== FOXO inhibition in carnitine-supplemented, mTOR-inhibitor-paused mouse blastocysts after 2 days: single-embryo proteome ==

Mouse blastocysts were paused in culture with the mTOR inhibitor RapaLink-1 and supplemented with L-carnitine, which helps carry fatty acids into mitochondria. They were cultured with or without AS1842856, a small-molecule inhibitor of the transcription factor FOXO1. FOXO1 is proposed to regulate the energy balance of dormant embryos. Each sample is one whole embryo.

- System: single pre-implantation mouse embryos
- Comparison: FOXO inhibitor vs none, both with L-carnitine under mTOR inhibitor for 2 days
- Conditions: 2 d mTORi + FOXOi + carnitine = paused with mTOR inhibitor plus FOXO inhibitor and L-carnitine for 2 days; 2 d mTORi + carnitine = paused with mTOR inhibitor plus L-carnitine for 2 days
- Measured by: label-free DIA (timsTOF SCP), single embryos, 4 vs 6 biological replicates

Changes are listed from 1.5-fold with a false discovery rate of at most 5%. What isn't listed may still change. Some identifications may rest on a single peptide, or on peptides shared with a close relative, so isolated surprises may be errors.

Of 4498 proteins tested, 7 were higher and 21 lower in “2 d mTORi + FOXOi + carnitine” than in “2 d mTORi + carnitine”.

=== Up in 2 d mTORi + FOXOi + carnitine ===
- Aldehyde dehydrogenase, mitochondrial (Aldh2)  2.2x, 4/4 agree
- Protein FAM151A (Fam151a)  2.1x, 4/4 agree
- PDZ and LIM domain protein 4 (Pdlim4)  2.1x, 4/4 agree
- m-AAA protease-interacting protein 1, mitochondrial (Maip1)  1.6x, 4/4 agree
- Catenin beta-1 (Ctnnb1)  1.6x, 4/4 agree
- NADH dehydrogenase [ubiquinone] 1 alpha subcomplex subunit 7 (Ndufa7)  1.6x, 4/4 agree
- Alpha-aminoadipic semialdehyde synthase, mitochondrial (Aass)  1.5x, 4/4 agree

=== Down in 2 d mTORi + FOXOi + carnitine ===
- Protein amnionless (Amn)  7.6x, 2/2 agree
- Metalloreductase STEAP3 (Steap3)  2.9x, 3/3 agree
- Heat shock protein beta-1 (Hspb1)  2.6x, 4/4 agree
- Cytoskeleton-associated protein 2 (Ckap2)  2.5x, 3/3 agree
- Large ribosomal subunit protein eL20 (Rpl18a)  2.2x, 4/4 agree
- DNA (cytosine-5)-methyltransferase 3-like (Dnmt3l)  2x, 4/4 agree
- Lanosterol 14-alpha demethylase (Cyp51a1)  2x, 4/4 agree
- Forkhead box protein O3 (Foxo3)  2x, 3/3 agree
- Non-selective voltage-gated ion channel VDAC3 (Vdac3)  2x, 4/4 agree
- Undifferentiated embryonic cell transcription factor 1 (Utf1)  1.9x, 4/4 agree
- Cytoskeleton-associated protein 4 (Ckap4)  1.9x, 4/4 agree
- Disabled homolog 2 (Dab2)  1.8x, 4/4 agree
- Glutamine synthetase (Glul)  1.8x, 3/3 agree
- Low-density lipoprotein receptor-related protein 2 (Lrp2)  1.8x, 4/4 agree
- TBC1 domain family member 15 (Tbc1d15)  1.8x, 4/4 agree
- Procollagen-lysine,2-oxoglutarate 5-dioxygenase 2 (Plod2)  1.8x, 4/4 agree
- Junction plakoglobin (Jup)  1.7x, 4/4 agree
- Glycogen phosphorylase, brain form (Pygb)  1.7x, 4/4 agree
- Liprin-beta-2 (Ppfibp2)  1.7x, 4/4 agree
- Peptidyl-prolyl cis-trans isomerase FKBP9 (Fkbp9)  1.6x, 4/4 agree
- Large ribosomal subunit protein eL14 (Rpl14)  1.6x, 4/4 agree

Amnionless, Lrp2 (megalin) and Dab2 are all lower with the FOXO inhibitor. They are parts of an endocytic receptor system that extraembryonic epithelia use to take up nutrients. AS1842856 can act on targets other than FOXO1, so not every change need reflect FOXO activity.